# Cullin-5 (Cul5), Rattus norvegicus [Q9JJ31]

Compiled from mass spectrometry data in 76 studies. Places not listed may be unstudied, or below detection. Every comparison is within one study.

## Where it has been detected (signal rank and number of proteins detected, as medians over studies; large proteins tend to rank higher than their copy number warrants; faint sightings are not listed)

lateral septum  #230 of 3800 (1 study)
spermatids  #280 of 4200 (1 study)
neurointermediate lobe of pituitary  #390 of 7400 (2 studies, 300 to 480)
spermatocytes  #360 of 4300 (1 study)
left atrium  #740 of 5600 (1 study)
right atrium  #750 of 5700 (1 study)
right ventricle  #780 of 5300 (1 study)
Sertoli cells  #730 of 4400 (1 study)
left ventricle  #840 of 5400 (1 study)
primitive heart tube  #970 of 7100 (1 study)
heart primordium  #1000 of 7200 (1 study)
cerebellum molecular layer  #860 of 5100 (1 study)
spinal cord  #940 of 5500 (4 studies, 550 to 1700)
PC12 cells  #790 of 3600 (3 studies, 410 to 2200)
medial prefrontal cortex  #910 of 4500 (1 study)
cerebellar white matter  #960 of 4900 (1 study)
frontal cortex  #1100 of 5800 (2 studies, 660 to 1500)
medial amygdala  #1000 of 4500 (1 study)
nucleus accumbens  #1200 of 5900 (2 studies, 1000 to 1300)
heart left ventricle  #880 of 3300 (4 studies, 550 to 1800)
cultured neuronal cells  #1300 of 6300 (1 study)
cortical neurons  #1200 of 4700 (1 study)
plantaris muscle  #580 of 1100 (1 study)
hippocampus  #1200 of 4400 (9 studies, middle half 770 to 1300)
heart ventricle  #850 of 2100 (1 study)
oligodendrocyte precursor cells  #1100 of 3400 (1 study)
cardiomyocytes  #1200 of 3500 (4 studies, 560 to 2700)
skeletal muscle  #1000 of 2600 (2 studies, 700 to 1300)
testis  #1100 of 3000 (4 studies, 760 to 2000)
muscle  #780 of 1400 (1 study)
prostate  #1300 of 3900 (1 study)
neocortex  #1300 of 3300 (1 study)
NR8383 cells  #1800 of 6000 (1 study)
heart  #1200 of 2100 (11 studies, middle half 980 to 1300)
cerebral cortex  #1600 of 3900 (1 study)
brain  #1500 of 3200 (7 studies, 1100 to 1900)
thymus  #1600 of 3800 (1 study)
spleen  #1400 of 2600 (1 study)
bone marrow mesenchymal stromal cells  #2300 of 7300 (1 study)
R28 cells  #1700 of 4200 (1 study)
cardiac fibroblasts  #1400 of 2800 (1 study)
trigeminal ganglion  #1900 of 4800 (1 study)
astrocytes  #1700 of 3700 (1 study)
kidney  #2200 of 5100 (5 studies, 1600 to 3300)
glomerulus  #2500 of 6200 (1 study)
lung  #2300 of 5100 (3 studies, 1300 to 2500)
liver  #2200 of 4300 (4 studies, 1200 to 2700)
kidney tubules  #2900 of 5900 (1 study)
RCS cells  #2300 of 3400 (1 study)

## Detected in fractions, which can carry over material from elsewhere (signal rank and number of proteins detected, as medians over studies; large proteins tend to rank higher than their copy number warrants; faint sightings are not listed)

cultured neurons, membranes  #420 of 2300 (1 study)
frontal cortex, synaptosomes  #750 of 6700 (1 study)
PC12 cells, culture medium  #490 of 1900 (1 study)
hippocampus, synaptoneurosomes  #980 of 3800 (1 study)

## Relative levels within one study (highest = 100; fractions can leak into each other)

testis 100, skeletal muscle 92, brain 63, heart 38, down to liver 12
testis 100, skeletal muscle 80, lung 40, kidney 29

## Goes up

3 days of differentiation vs undifferentiated myoblasts, in membrane-enriched fraction of rat L6 myoblast cell line differentiated into myotubes: 1.4x (n=3)
7-day myotubes vs undifferentiated myoblasts, in membrane-enriched fraction of rat L6 myoblast cell line differentiated into myotubes: 1.8x (n=3)

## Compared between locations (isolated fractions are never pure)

liver vs brain, in Rattus norvegicus: 5.6x lower (n=8, technical repeats)
skeletal muscle vs liver, both fresh frozen, in Rattus norvegicus: 5.2x higher (n=4)
skeletal muscle vs heart, in Rattus norvegicus: 2.9x higher (n=8, technical repeats)
leg muscle vs kidney, in Rattus norvegicus: 3.1x higher (n=4)
testis vs liver, both fresh frozen, in Rattus norvegicus: 5x higher (n=4)
testis vs kidney, in Rattus norvegicus: 3.6x higher (n=4)